Gallus gallus Q45KQ2 (Aggrecan promoter binding protein)

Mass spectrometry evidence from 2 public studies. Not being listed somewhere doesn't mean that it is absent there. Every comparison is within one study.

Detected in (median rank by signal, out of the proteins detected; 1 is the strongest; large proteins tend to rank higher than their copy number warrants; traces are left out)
* chondrogenic micromass culture	no. 380 of 5900 (1 study)
* embryonic fibroblasts	no. 540 of 2300 (1 study)

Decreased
* day 15 vs day 1 of chondrogenic culture — chondrogenic micromass cultures from chicken embryonic limb bud chondroprogenitor cells — 19-fold (n=3)
* day 6 vs day 1 of chondrogenic culture — chondrogenic micromass cultures from chicken embryonic limb bud chondroprogenitor cells — quantified only in Day 1 (n=3)